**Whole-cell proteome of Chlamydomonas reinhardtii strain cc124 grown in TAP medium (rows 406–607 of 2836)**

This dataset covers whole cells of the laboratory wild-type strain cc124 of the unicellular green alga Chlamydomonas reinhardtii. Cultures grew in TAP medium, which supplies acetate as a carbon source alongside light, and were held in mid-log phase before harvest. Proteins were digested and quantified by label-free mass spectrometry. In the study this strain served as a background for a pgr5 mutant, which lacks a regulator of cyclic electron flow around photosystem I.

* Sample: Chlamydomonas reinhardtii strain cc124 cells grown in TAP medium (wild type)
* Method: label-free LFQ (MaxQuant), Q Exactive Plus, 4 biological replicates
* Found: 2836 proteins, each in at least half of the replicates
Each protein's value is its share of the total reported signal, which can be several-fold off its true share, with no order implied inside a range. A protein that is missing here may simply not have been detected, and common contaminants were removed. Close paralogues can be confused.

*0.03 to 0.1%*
Gene name	Protein id	Protein name
ADK3	CHLRE_12g494850v5	Adenylate kinase___(1 of 1) PTHR23359:SF72 - ADENYLATE KINASE FAMILY PROTEIN
ADK4	CHLRE_12g557600v5	Adenylate kinase___(1 of 1) PTHR23359//PTHR23359:SF99 - NUCLEOTIDE KINASE // SUBFAMILY NOT NAMED
ALS2	CHLRE_01g055453v5	Acetolactate synthase, small subunit___(1 of 1) K01653 - acetolactate synthase I/III small subunit (E2.2.1.6S, ilvH, ilvN)
APX4	CHLRE_05g233900v5	Ascorbate peroxidase___(1 of 3) 1.11.1.11 - L-ascorbate peroxidase / Ascorbic acid peroxidase
ASN1	CHLRE_01g004300v5	Asparagine synthase___(1 of 1) K01953 - asparagine synthase (glutamine-hydrolysing) (asnB, ASNS)
ATP4	CHLRE_11g467707v5	Mitochondrial F1F0 ATP synthase, delta subunit___(1 of 1) K02134 - F-type H+-transporting ATPase subunit delta (ATPeF1D, ATP5D, ATP16)
ATP5	CHLRE_16g680000v5	Mitochondrial ATP synthase subunit 5, OSCP subunit___(1 of 1) K02137 - F-type H+-transporting ATPase subunit O (ATPeF0O, ATP5O, ATP5)
BCA2	CHLRE_05g245900v5	Branched-chain amino acid aminotransferase___(1 of 1) PTHR11825:SF46 - BRANCHED-CHAIN-AMINO-ACID AMINOTRANSFERASE 3, CHLOROPLASTIC
BCX1	CHLRE_12g484000v5	Acetyl-CoA carboxylase beta-carboxyltransferase subunit___(1 of 1) K01963 - acetyl-CoA carboxylase carboxyl transferase subunit beta (accD)
BTA1	Cre07.g324200.t1.2	Diacylglyceryl-N,N,N-trimethylhomoserine synthesis protein___(1 of 1) K13621 - betaine lipid synthase (BTA1)
CCP1	CHLRE_04g223300v5	
CCT2	CHLRE_09g416750v5	T-complex protein 1, beta subunit___(1 of 1) K09494 - T-complex protein 1 subunit beta (CCT2)
CCT7	CHLRE_01g026550v5	T-complex protein 1, eta subunit___(1 of 1) K09499 - T-complex protein 1 subunit eta (CCT7)
CCT8	CHLRE_03g168450v5	T-complex protein 1, theta subunit___(1 of 1) K09500 - T-complex protein 1 subunit theta (CCT8)
CGL105	CHLRE_12g507400v5	Long-chain-fatty-acid--CoA ligase
CHLD	CHLRE_05g242000v5	Magnesium chelatase subunit D, chloroplast precursor___(1 of 1) K03404 - magnesium chelatase subunit D (chlD, bchD)
CHLRE_01g005050v5	CHLRE_01g005050v5	(1 of 4) K06816 - golgi apparatus protein 1 (GLG1, ESL1)
CHLRE_02g142206v5	CHLRE_02g142206v5	//unknown protein//
CHLRE_03g152150v5	CHLRE_03g152150v5	//unknown protein//
CHLRE_03g194350v5	CHLRE_03g194350v5	//unknown protein//
CHLRE_05g245950v5	CHLRE_05g245950v5	Dynamin-related GTPase
CHLRE_06g278148v5	CHLRE_06g278148v5	(1 of 2) K18121 - glyoxylate/succinic semialdehyde reductase (GLYR)
CHLRE_06g278255v5	CHLRE_06g278255v5	//unknown protein//
CHLRE_06g300700v5	CHLRE_06g300700v5	Flavin reductase___(1 of 1) PTHR15020//PTHR15020:SF25 - FLAVIN REDUCTASE-RELATED // SUBFAMILY NOT NAMED
CHLRE_07g344550v5	CHLRE_07g344550v5	(1 of 3) 1.1.1.95 - Phosphoglycerate dehydrogenase / Phosphoglyceric acid dehydrogenase
CHLRE_09g394450v5	CHLRE_09g394450v5	Ran-binding protein 1___(1 of 1) K15306 - Ran-binding protein 1 (RANBP1)
CHLRE_10g423300v5	CHLRE_10g423300v5	(1 of 1) 3.4.22.40 - Bleomycin hydrolase / Aminopeptidase C (Lactococcus lactis)
CHLRE_10g429100v5	CHLRE_10g429100v5	(1 of 1) PTHR11451//PTHR11451:SF21 - TRNA SYNTHETASE-RELATED // BIFUNCTIONAL GLUTAMATE/PROLINE--TRNA LIGASE
CHLRE_10g433950v5	CHLRE_10g433950v5	(1 of 2) PTHR33222//PTHR33222:SF3 - FAMILY NOT NAMED // PROTEIN CURVATURE THYLAKOID 1C, CHLOROPLASTIC
CHLRE_10g456050v5	CHLRE_10g456050v5	AGG3 Paralog___(1 of 4) K03809 - NAD(P)H dehydrogenase (quinone) (wrbA)
CHLRE_11g467700v5	CHLRE_11g467700v5	Uroporphyrinogen decarboxylase
CHLRE_11g481126v5	CHLRE_11g481126v5	(1 of 1) PTHR19370:SF90 - NADH-CYTOCHROME B5 REDUCTASE 2
CHLRE_12g508500v5	CHLRE_12g508500v5	(1 of 2) 3.4.17.4 - Gly-Xaa carboxypeptidase / Glycine carboxypeptidase
CHLRE_12g512000v5	CHLRE_12g512000v5	(1 of 4) K06816 - golgi apparatus protein 1 (GLG1, ESL1)
CHLRE_12g537581v5	CHLRE_12g537581v5	(1 of 1) 3.5.4.10 - IMP cyclohydrolase / Inosinicase
CHLRE_16g696000v5	CHLRE_16g696000v5	Uncharacterized protein
COPG1	CHLRE_06g310750v5	Gamma subunit of COP-I complex___(1 of 1) K17267 - coatomer protein complex, subunit gamma (COPG)
COX2B	Cre01.g049500.t1.2	Mitochondrial cytochrome c oxidase subunit II, protein IIb of split subunit___(1 of 1) K02261 - cytochrome c oxidase subunit 2 (COX2)
CPLD42	CHLRE_01g004450v5	conserved expressed membrane protein___(1 of 5) PF07466 - Protein of unknown function (DUF1517) (DUF1517)
CPN20	CHLRE_08g358562v5	Chaperonin 20___(1 of 2) PTHR10772//PTHR10772:SF0 - 10 KDA HEAT SHOCK PROTEIN // 20 KDA CHAPERONIN, CHLOROPLASTIC
CYN20-3	CHLRE_12g495951v5	Cyclophilin___(1 of 5) K03768 - peptidyl-prolyl cis-trans isomerase B (cyclophilin B)
DLE2	P05434	Caltractin
DNJ1	CHLRE_17g701500v5	DnaJ-like protein___(1 of 1) K09503 - DnaJ homolog subfamily A member 2 (DNAJA2)
EIF3B	CHLRE_03g190100v5	Eukaryotic translation initiation factor 3, subunit B___(1 of 1) K03253 - translation initiation factor 3 subunit B (EIF3B)
EIF3D	CHLRE_05g242300v5	Eukaryotic translation initiation factor 3, subunit D___(1 of 1) K03251 - translation initiation factor 3 subunit D (EIF3D)
EIF3I	CHLRE_03g194400v5	Eukaryotic translation initiation factor 3, subunit I___(1 of 1) K03246 - translation initiation factor 3 subunit I (EIF3I)
FAP224	CHLRE_06g298350v5	Flagellar Associated Protein 224___(1 of 1) PTHR14208 - BASIC LEUCINE ZIPPER AND W2 DOMAIN-CONTAINING PROTEIN
FAP355	CHLRE_06g285401v5	Histone-like Flagellar Associated protein___(1 of 1) PF00216 - Bacterial DNA-binding protein (Bac_DNA_binding)
FAP40	CHLRE_16g693500v5	Hydroxyproline-rich Flagellar Associated Protein 40___(1 of 5) PTHR16631:SF9 - GLUCAN 1,3-BETA-GLUCOSIDASE
FBA1	CHLRE_01g006950v5	Fructose-1,6-bisphosphate aldolase___(1 of 1) PTHR11627//PTHR11627:SF6 - FRUCTOSE-BISPHOSPHATE ALDOLASE // SUBFAMILY NOT NAMED
FKB53	CHLRE_14g616100v5	Peptidyl-prolyl cis-trans isomerase, FKBP-type___(1 of 1) K14826 - FK506-binding nuclear protein
FMG1	CHLRE_18g750047v5	Flagella Membrane Glycoprotein 1A
GME	CHLRE_01g019250v5	GDP-D-mannose 3,5-epimerase___(1 of 1) 5.1.3.18 - GDP-mannose 3,5-epimerase
HBD1	CHLRE_12g495850v5	3-hydroxybutyrate dehydrogenase___(1 of 1) PTHR24322:SF513 - PROTEIN DHS-2, ISOFORM A
HEL14	CHLRE_03g158750v5	DEAD/DEAH box helicase___(1 of 1) PTHR24031//PTHR24031:SF306 - RNA HELICASE // DEAD-BOX ATP-DEPENDENT RNA HELICASE 11
HEL23	CHLRE_04g223850v5	Cytoplasmic DExD/H-box RNA helicase___(1 of 1) K12614 - ATP-dependent RNA helicase DDX6/DHH1 (DDX6, RCK, DHH1)
HPR1	CHLRE_06g295450v5	Hydroxypyruvate reductase___(1 of 1) 1.1.1.29 - Glycerate dehydrogenase / Hydroxypyruvate reductase
HSP70G	CHLRE_10g439900v5	ER-located HSP110/SSE-like protein___(1 of 1) K09486 - hypoxia up-regulated 1 (HYOU1)
IPB2	CHLRE_14g633750v5	Importin beta-3 homolog___(1 of 1) PTHR10527:SF5 - FI07923P
LEU2	CHLRE_06g258733v5	Isopropylmalate synthase___(1 of 1) 2.3.3.13 - 2-isopropylmalate synthase / Isopropylmalate synthetase
METH	CHLRE_06g250902v5	Cobalamin-independent methionine synthase___(1 of 1) 2.1.1.13 - Methionine synthase / Vitamin B12 methyltransferase
PAT2	CHLRE_09g396650v5	Phosphate acetyltransferase___(1 of 2) 2.3.1.8 - Phosphate acetyltransferase / Phosphotransacetylase
petC	P49728	Cytochrome b6-f complex iron-sulfur subunit, chloroplastic
PGM12	CHLRE_06g293150v5	Phosphoglycerate mutase___(1 of 2) PTHR23029:SF12 - PHOSPHOMUTASE PMU1-RELATED
PPX1	Cre09.g396300.t1.2	Protoporphyrinogen oxidase___(1 of 1) 1.3.3.4 - Protoporphyrinogen oxidase / Protoporphyrinogenase
PRPL18	CHLRE_01g052100v5	Chloroplast ribosomal protein L18___(1 of 1) K02881 - large subunit ribosomal protein L18 (RP-L18, MRPL18, rplR)
PRPL19	CHLRE_17g734450v5	Chloroplast ribosomal protein L19___(1 of 2) PTHR15680 - RIBOSOMAL PROTEIN L19
PRPL29	CHLRE_06g259850v5	Putative chloroplast ribosomal protein L29
PRPL4	CHLRE_11g479500v5	Chloroplast ribosomal protein L4___(1 of 1) PTHR10746//PTHR10746:SF10 - 50S RIBOSOMAL PROTEIN L4 // 50S RIBOSOMAL PROTEIN L4, CHLOROPLASTIC
PRPS16	CHLRE_12g494450v5	Chloroplast ribosomal protein S16___(1 of 1) K02959 - small subunit ribosomal protein S16 (RP-S16, MRPS16, rpsP)
PSAE	P12352	Photosystem I reaction center subunit IV, chloroplastic
PSAN	Cre02.g082500.t1.1	Photosystem I reaction center subunit N___(1 of 1) K02701 - photosystem I subunit PsaN (psaN)
PURB	CHLRE_13g565450v5	Adenylosuccinate lyase___(1 of 1) K01756 - adenylosuccinate lyase (purB, ADSL)
PURM	CHLRE_07g318750v5	Aminoimidazole Ribonucleotide synthetase___(1 of 1) 6.3.3.1 - Phosphoribosylformylglycinamidine cyclo-ligase / Phosphoribosylaminoimidazole synthetase
PYK4	CHLRE_03g144847v5	Pyruvate kinase___(1 of 2) PTHR11817//PTHR11817:SF3 - PYRUVATE KINASE // PYRUVATE KINASE
PYR7	CHLRE_09g406050v5	CTP synthase___(1 of 1) 6.3.4.2 - CTP synthase (glutamine hydrolyzing) / UTP--ammonia ligase
RHM2	CHLRE_02g083800v5	dTDP-glucose 4,6-dehydratase___(1 of 1) K12450 - UDP-glucose 4,6-dehydratase (RHM)
rpl23	Q8HTL3	Large ribosomal subunit protein uL23c
RPS23	CHLRE_12g504200v5	Cytosolic 80S ribosomal protein S23___(1 of 1) K02973 - small subunit ribosomal protein S23e (RP-S23e, RPS23)
SECA1	CHLRE_12g517900v5	Chloroplast-associated SecA protein___(1 of 1) K03070 - preprotein translocase subunit SecA (secA)
SGA1	CHLRE_01g005150v5	
SSS3	CHLRE_13g579598v5	Soluble starch synthase___(1 of 5) K00703 - starch synthase (E2.4.1.21, glgA)
TAL1	CHLRE_01g032650v5	Transaldolase___(1 of 1) PTHR10683//PTHR10683:SF6 - TRANSALDOLASE // TRANSALDOLASE-RELATED
TEF14	CHLRE_06g256250v5	Thylakoid lumenal protein___(1 of 1) PTHR35742//PTHR35742:SF1 - FAMILY NOT NAMED // THYLAKOID LUMENAL 16.5 KDA PROTEIN, CHLOROPLASTIC
THF1	CHLRE_13g562850v5	Chloroplast-localized protein similar to Arabidopsis Thylakoid Formation1___(1 of 1) PTHR34793:SF1 - PROTEIN THYLAKOID FORMATION 1, CHLOROPLASTIC
THIC	CHLRE_05g240850v5	Hydroxymethylpyrimidine phosphate synthase___(1 of 1) 4.1.99.17 - Phosphomethylpyrimidine synthase
THO2	CHLRE_01g023350v5	Oligoendopeptidase___(1 of 1) 3.4.24.16 - Neurolysin / Neurotensin endopeptidase
TPIC1	Cre01.g029300.t1.2	Triose phosphate isomerase___(1 of 1) 5.3.1.1 - Triose-phosphate isomerase / Triosephosphate mutase
TSD2	CHLRE_06g279150v5	Aspartyl-tRNA synthetase___(1 of 1) PTHR22594//PTHR22594:SF33 - ASPARTYL/LYSYL-TRNA SYNTHETASE // ASPARTATE--TRNA LIGASE, CYTOPLASMIC
TST1	CHLRE_06g273300v5	Threonyl-tRNA synthetase___(1 of 1) PTHR11451:SF5 - THREONINE--TRNA LIGASE 1, CYTOPLASMIC-RELATED
TXC1	CHLRE_11g477850v5	Transcriptional coactivator-like protein___(1 of 1) K15979 - staphylococcal nuclease domain-containing protein 1 (SND1)
UGE	CHLRE_04g214502v5	UDP-D-glucose/UDP-D-galactose 4-epimerase 5___(1 of 1) 5.1.3.2 - UDP-glucose 4-epimerase / Uridine diphospho-galactose-4-epimerase
UXS1	CHLRE_03g169400v5	UDP-glucuronic acid decarboxylase for UDP-Xylose synthesis___(1 of 1) 4.1.1.35 - UDP-glucuronate decarboxylase / UDP-glucuronic acid decarboxylase

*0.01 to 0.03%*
Gene name	Accession	Protein name
ACLB1	CHLRE_02g088600v5	ATP citrate lyase, subunit B___(1 of 2) 2.3.3.8 - ATP citrate synthase / Citric cleavage enzyme
ADH11	CHLRE_11g476550v5	Alcohol dehydrogenase___(1 of 2) PTHR11695//PTHR11695:SF264 - ALCOHOL DEHYDROGENASE RELATED // ZINC-BINDING ALCOHOL DEHYDROGENASE DOMAIN-CONTAINING PROTEIN 2
APE2	CHLRE_01g045550v5	solute carrier family 35 protein___(1 of 1) PTHR11132//PTHR11132:SF31 - SOLUTE CARRIER FAMILY 35 // TRIOSE PHOSPHATE/PHOSPHATE TRANSLOCATOR TPT, CHLOROPLASTIC
ARG7	CHLRE_01g021251v5	Argininosuccinate lyase___(1 of 1) 4.3.2.1 - Argininosuccinate lyase / Omega-N-(L-arginino)succinate arginine-lyase
ASA5	CHLRE_17g721300v5	Mitochondrial F1F0 ATP synthase associated protein 5
ASA8	CHLRE_09g402300v5	Mitochondrial F1F0 ATP synthase associated protein 8
ASP1	CHLRE_04g226850v5	Pepsin-type aspartyl protease___(1 of 1) 3.4.23.5 - Cathepsin D
atpI	O63075	ATP synthase subunit a, chloroplastic
ATPVG	CHLRE_11g468550v5	Vacuolar ATP synthase subunit G___(1 of 1) K02152 - V-type H+-transporting ATPase subunit G (ATPeV1G, ATP6G)
CAG3	Cre09.g415850.t1.2	Gamma carbonic anhydrase___(1 of 1) PTHR13061:SF11 - GAMMA CARBONIC ANHYDRASE 1, MITOCHONDRIAL-RELATED
CCT5	CHLRE_03g156750v5	T-complex protein 1, epsilon subunit___(1 of 1) K09497 - T-complex protein 1 subunit epsilon (CCT5)
CCT6	CHLRE_09g397200v5	T-complex protein 1, zeta subunit___(1 of 1) K09498 - T-complex protein 1 subunit zeta (CCT6)
CGL102	CHLRE_02g142146v5	NmrA-like domain-containing protein
CHLI2	CHLRE_12g510800v5	Magnesium chelatase subunit I, isoform 2___(1 of 2) PTHR32039//PTHR32039:SF9 - FAMILY NOT NAMED // MAGNESIUM-CHELATASE SUBUNIT CHLI-2, CHLOROPLASTIC
CHLRE_03g177053v5	CHLRE_03g177053v5	TATA-binding protein interacting (TIP20) domain-containing protein
CHLRE_05g234638v5	CHLRE_05g234638v5	(1 of 1) 2.4.2.14 - Amidophosphoribosyltransferase / Phosphoribosyldiphosphate 5-amidotransferase
CHLRE_05g242350v5	CHLRE_05g242350v5	P-type Ca(2+) transporter
CHLRE_06g261450v5	CHLRE_06g261450v5	High mobility group protein___(1 of 1) K10802 - high mobility group protein B1 (HMGB1)
CHLRE_06g278087v5	CHLRE_06g278087v5	(1 of 4) PTHR16222//PTHR16222:SF17 - ADP-RIBOSYLGLYCOHYDROLASE // SUBFAMILY NOT NAMED
CHLRE_06g278125v5	CHLRE_06g278125v5	Uncharacterized protein
CHLRE_06g293582v5	CHLRE_06g293582v5	(1 of 1) PTHR11946//PTHR11946:SF51 - ISOLEUCYL, LEUCYL, TYROSYL, VALYL AND METHIONYL-TRNA SYNTHETASES // LEUCINE--TRNA LIGASE, CYTOPLASMIC
CHLRE_07g316000v5	CHLRE_07g316000v5	Similar to Nuclear Transport Factor 2___(1 of 1) PTHR12612 - NUCLEAR TRANSPORT FACTOR 2
CHLRE_07g356600v5	CHLRE_07g356600v5	(1 of 1) PTHR13096 - MINA53 MYC INDUCED NUCLEAR ANTIGEN
CHLRE_09g388726v5	CHLRE_09g388726v5	(1 of 1) 3.1.3.32 - Polynucleotide 3-phosphatase / 2(3)-polynucleotidase
CHLRE_09g415800v5	CHLRE_09g415800v5	(1 of 1) K16865 - programmed cell death protein 4 (PDCD4)
CHLRE_09g417200v5	CHLRE_09g417200v5	(1 of 1) K15030 - translation initiation factor 3 subunit M (EIF3M)
CHLRE_10g439850v5	CHLRE_10g439850v5	(1 of 1) PTHR10766//PTHR10766:SF37 - TRANSMEMBRANE 9 SUPERFAMILY PROTEIN // ENDOMEMBRANE PROTEIN 70 FAMILY PROTEIN
CHLRE_11g467350v5	CHLRE_11g467350v5	Acyl-CoA oxidase/dehydrogenase___(1 of 2) PTHR10909:SF317 - ACYL-COENZYME A OXIDASE 2, PEROXISOMAL
CHLRE_11g467535v5	CHLRE_11g467535v5	Uncharacterized protein
CHLRE_11g467547v5	CHLRE_11g467547v5	(1 of 1) PTHR11451:SF37 - PROTEIN EARS-1
CHLRE_12g492750v5	CHLRE_12g492750v5	(1 of 5) 3.2.1.1 - Alpha-amylase / Glycogenase
CHLRE_13g573400v5	CHLRE_13g573400v5	//unknown protein//
CHLRE_16g672750v5	CHLRE_16g672750v5	(1 of 2) K14944 - RNA-binding protein Nova (NOVA)
CHLRE_17g734548v5	CHLRE_17g734548v5	Pyruvate phosphate dikinase___(1 of 1) 2.7.11.32//2.7.9.1
CHLRE_17g734900v5	CHLRE_17g734900v5	(1 of 1) 3.4.17.19 - Carboxypeptidase Taq / Carboxypeptidase 1
CLPC1	CHLRE_02g143307v5	ClpC chaperone, Hsp100 family
CLPD1	CHLRE_10g465550v5	ClpD chaperone, Hsp100 family___(1 of 1) K03696 - ATP-dependent Clp protease ATP-binding subunit ClpC (clpC)
COPB1	CHLRE_04g217921v5	Beta subunit of COP-I complex___(1 of 1) K17301 - coatomer, subunit beta (COPB1, SEC26)
CPLD59	CHLRE_09g404000v5	thylakoid lumenal 17.4 kDa protein___(1 of 2) PTHR14136:SF11 - THYLAKOID LUMENAL 17.4 KDA PROTEIN, CHLOROPLASTIC
CPN10	CHLRE_03g178450v5	Chaperonin 10___(1 of 4) K04078 - chaperonin GroES (groES, HSPE1)
CPN23	CHLRE_12g505850v5	Chaperonin 23___(1 of 2) PTHR10772//PTHR10772:SF0 - 10 KDA HEAT SHOCK PROTEIN // 20 KDA CHAPERONIN, CHLOROPLASTIC
CPN60B1	CHLRE_17g741450v5	Chaperonin 60B1___(1 of 3) K04077 - chaperonin GroEL (groEL, HSPD1)
CTH1	CHLRE_12g510050v5	
CYN20-1	CHLRE_06g284900v5	Cyclophilin___(1 of 4) K01802 - peptidylprolyl isomerase (E5.2.1.8)
DEG11	CHLRE_12g498500v5	Deg protease___(1 of 3) PTHR22939:SF81 - PROTEASE DO-LIKE 1, CHLOROPLASTIC
DHQS	CHLRE_08g368950v5	3-dehydroquinate synthase___(1 of 1) 4.2.3.4 - 3-dehydroquinate synthase / Dehydroquinate synthase
DPD1	CHLRE_01g050100v5	Diaminopimelate decarboxylase___(1 of 1) K01586 - diaminopimelate decarboxylase (lysA)
EIF2G	CHLRE_02g098450v5	eIF2 gamma subunit___(1 of 1) K03242 - translation initiation factor 2 subunit 3 (EIF2S3)
EIF3K	CHLRE_12g515650v5	Eukaryotic translation initiation factor 3, subunit K___(1 of 1) K15028 - translation initiation factor 3 subunit K (EIF3K)
EIF4E	CHLRE_03g199900v5	Eukaryotic translation initiation factor 4E___(1 of 1) K03259 - translation initiation factor 4E (EIF4E)
EIF4G1	CHLRE_12g529950v5	Eukaryotic translation initiation factor 4, gamma subunit___(1 of 2) K03260 - translation initiation factor 4G (EIF4G)
FAP151	CHLRE_11g467781v5	Flagellar Associated Protein 151___(1 of 1) K06185 - ATP-binding cassette, subfamily F, member 2 (ABCF2)
FAP346	CHLRE_12g492600v5	FAS Domain Flagellar Associated Protein 346___(1 of 10) PTHR10900 - PERIOSTIN-RELATED
FAP354	CHLRE_09g390763v5	Rab-like GTP-Binding Flagellar Associated Protein 354___(1 of 1) K07877 - Ras-related protein Rab-2A (RAB2A)
FAP8	CHLRE_11g477300v5	Flagellar Associated Protein 8___(1 of 1) K03456 - serine/threonine-protein phosphatase 2A regulatory subunit A (PPP2R1)
FKB16-2	CHLRE_16g675550v5	Peptidyl-prolyl cis-trans isomerase, FKBP-type___(1 of 1) PTHR10516:SF281 - 12 KDA FK506-BINDING PROTEIN
GAS31	CHLRE_11g468359v5	Pherophorin family protein___(1 of 70) PF12499 - Pherophorin (DUF3707)
GLC2A	CHLRE_03g190500v5	Glucosidase IIa___(1 of 1) 3.2.1.84 - Glucan 1,3-alpha-glucosidase / Exo-1,3-alpha-glucanase
GMP1	CHLRE_16g672800v5	GDP-mannose phosphorylase___(1 of 1) 2.7.7.22 - Mannose-1-phosphate guanylyltransferase (GDP) / GDP-mannose pyrophosphorylase
GPD3	CHLRE_01g053150v5	Glycerol-3-phosphate dehydrogenase/dihydroxyacetone-3-phosphate reductase___(1 of 3) K00006 - glycerol-3-phosphate dehydrogenase (NAD+) (GPD1)
GWD1	CHLRE_07g319300v5	R1 Protein, alpha-glucan water dikinase___(1 of 1) K08244 - alpha-glucan, water dikinase (E2.7.9.4)
HNR1	CHLRE_17g741850v5	Heterogeneous nuclear ribonucleoprotein___(1 of 1) K12898 - heterogeneous nuclear ribonucleoprotein F/H (HNRNPF_H)
ICL3	CHLRE_03g200250v5	Putative isocitrate lyase/malate synthase___(1 of 1) 2.7.8.23 - Carboxyvinyl-carboxyphosphonate phosphorylmutase / CPEP phosphonomutase
LCI19	CHLRE_11g467617v5	Gamma hydroxybutyrate dehydrogenase___(1 of 2) 1.1.1.26 - Glyoxylate reductase / NADH-dependent glyoxylate reductase
MDY2	CHLRE_10g423250v5	NAD-dependent malate dehydrogenase___(1 of 1) PTHR11540:SF27 - MALATE DEHYDROGENASE, GLYOXYSOMAL-RELATED
MOT6	CHLRE_03g197500v5	EF-hand domain-containing protein
MSD2	Cre13.g605150.t1.2	Mn superoxide dismutase___(1 of 1) PTHR11404//PTHR11404:SF6 - SUPEROXIDE DISMUTASE 2 // SUPEROXIDE DISMUTASE
NAB1	Cre06.g268600.t1.2	
NUO7	CHLRE_09g405850v5	NADH:ubiquinone oxidoreductase 49 kDa ND7 subunit___(1 of 1) K03935 - NADH dehydrogenase (ubiquinone) Fe-S protein 2 (NDUFS2)
NUOS4	CHLRE_03g146247v5	NADH:ubiquinone oxidoreductase 18 kDa subunit___(1 of 2) K03937 - NADH dehydrogenase (ubiquinone) Fe-S protein 4 (NDUFS4)
PCR1	CHLRE_03g154550v5	Pyrroline-5-carboxylate reductase___(1 of 1) 1.5.1.2 - Pyrroline-5-carboxylate reductase / P5CR
PDC1	CHLRE_07g337650v5	
PDH1	CHLRE_16g677026v5	Pyruvate dehydrogenase E1 beta subunit___(1 of 2) K00162 - pyruvate dehydrogenase E1 component beta subunit (PDHB, pdhB)
PDH2	CHLRE_03g194200v5	Pyruvate dehydrogenase E1 beta subunit___(1 of 1) PTHR11624:SF76 - PYRUVATE DEHYDROGENASE E1 COMPONENT SUBUNIT BETA-2, CHLOROPLASTIC-RELATED
PDS1	Cre12.g509650.t1.2	phytoene desaturase___(1 of 1) K02293 - 15-cis-phytoene desaturase (PDS, crtP)
PEPC2	CHLRE_03g171950v5	Phosphoenolpyruvate carboxylase___(1 of 2) K01595 - phosphoenolpyruvate carboxylase (ppc)
PHB2	CHLRE_12g519350v5	Prohibitin___(1 of 1) K17080 - prohibitin 1 (PHB1)
PHOT	Q8LPD9	Phototropin
PMM	CHLRE_14g626900v5	Phophomannomutase___(1 of 1) K17497 - phosphomannomutase (PMM)
PRMT2	CHLRE_12g558100v5	
PRPL13	CHLRE_06g264350v5	Chloroplast ribosomal protein L13___(1 of 1) PTHR11545:SF7 - 50S RIBOSOMAL PROTEIN L13, CHLOROPLASTIC
PRPL17	CHLRE_02g108850v5	Chloroplast ribosomal protein L17___(1 of 1) PTHR14413//PTHR14413:SF17 - RIBOSOMAL PROTEIN L17 // SUBFAMILY NOT NAMED
PRPL24	CHLRE_16g652550v5	Chloroplast ribosomal protein L24___(1 of 1) PTHR12903:SF1 - 50S RIBOSOMAL PROTEIN L24, CHLOROPLASTIC
PRPS13	CHLRE_12g493950v5	Chloroplast ribosomal protein S13___(1 of 1) K02952 - small subunit ribosomal protein S13 (RP-S13, rpsM)
PRPS17	CHLRE_02g118950v5	Chloroplast ribosomal protein S17___(1 of 3) PTHR10744 - 40S RIBOSOMAL PROTEIN S11 FAMILY MEMBER
psaC	Q00914	Photosystem I iron-sulfur center
PSBP3	CHLRE_12g509050v5	PsbP-like protein of thylakoid lumen___(1 of 1) PTHR31407:SF4 - PSBP-LIKE PROTEIN 1, CHLOROPLASTIC
PWD1	CHLRE_17g719900v5	phosphoglucan water dikinase___(1 of 1) K15535 - phosphoglucan, water dikinase (PWD)
PYR2	CHLRE_02g079700v5	Aspartate carbamoyltransferase___(1 of 1) 2.1.3.2 - Aspartate carbamoyltransferase / Carbamylaspartotranskinase
QCR7	CHLRE_06g262700v5	Ubiquinol:cytochrome c oxidoreductase 14 kDa subunit, mitochondrial___(1 of 1) K00417 - ubiquinol-cytochrome c reductase subunit 7 (QCR7, UQCRB)
RIR1	CHLRE_12g492950v5	Ribonucleoside-diphosphate reductase R1 subunit___(1 of 1) K10807 - ribonucleoside-diphosphate reductase subunit M1 (RRM1)
RPI1	CHLRE_03g187450v5	Ribose-5-phosphate isomerase___(1 of 1) PTHR11934:SF7 - RIBOSE-5-PHOSPHATE ISOMERASE 1-RELATED
RPN1	CHLRE_16g676197v5	26S proteasome regulatory subunit___(1 of 1) K03028 - 26S proteasome regulatory subunit N1 (PSMD2, RPN1)
rps2-2	Q8HUH1	Putative ribosomal protein uS2-like
RPS27E1	CHLRE_12g529400v5	Cytosolic 80S ribosomal protein S27, isoform A___(1 of 2) K02978 - small subunit ribosomal protein S27e (RP-S27e, RPS27)
RPS28	CHLRE_12g510450v5	Cytosolic 80S ribosomal protein S28___(1 of 1) K02979 - small subunit ribosomal protein S28e (RP-S28e, RPS28)
RPS29	CHLRE_08g358556v5	Cytosolic 80S ribosomal protein S29___(1 of 1) K02980 - small subunit ribosomal protein S29e (RP-S29e, RPS29)
SAR1	CHLRE_11g468300v5	Sar-type small GTPase___(1 of 1) K07953 - GTP-binding protein SAR1 (SAR1)
SBD1	CHLRE_03g166050v5	Selenium binding protein___(1 of 1) PTHR23300//PTHR23300:SF0 - SELENIUM-BINDING PROTEIN // SELENIUM-BINDING PROTEIN 1
SCLA1	CHLRE_03g193850v5	Succinyl-CoA ligase alpha chain___(1 of 1) K01899 - succinyl-CoA synthetase alpha subunit (LSC1)
SCLB1	CHLRE_17g703700v5	Succinate-CoA ligase beta chain___(1 of 1) K01900 - succinyl-CoA synthetase beta subunit (LSC2)
SHKG1	CHLRE_03g181300v5	5-enolpyruvylshikimate-3-phosphate (EPSP) synthase (EC 2.5.1.19)___(1 of 1) 2.5.1.19 - 3-phosphoshikimate 1-carboxyvinyltransferase / EPSP synthase
SPS1	Cre06.g251500.t1.2	Spermine synthase___(1 of 1) K18787 - thermospermine synthase (ACL5)
SQD1	Cre16.g656400.t1.2	UDP-sulfoquinovose synthase___(1 of 1) 3.13.1.1 - UDP-sulfoquinovose synthase / Sulfite:UDP-glucose sulfotransferase
TEF9	CHLRE_12g519300v5	conserved expressed protein, possible chloroplast localization___(1 of 2) PF13301 - Protein of unknown function (DUF4079) (DUF4079)
THO3	CHLRE_13g572900v5	Oligoendopeptidase___(1 of 1) 3.4.24.70 - Oligopeptidase A
TSI	CHLRE_16g651750v5	isoleucyl-tRNA synthetase___(1 of 2) K01870 - isoleucyl-tRNA synthetase (IARS, ileS)
YPTC6	Q39572	Ras-related protein YPTC6
ZYS4	Cre06.g304500.t1.2	Zygote-specific protein___(1 of 2) PF00397//PF12796 - WW domain (WW) // Ankyrin repeats (3 copies) (Ank_2)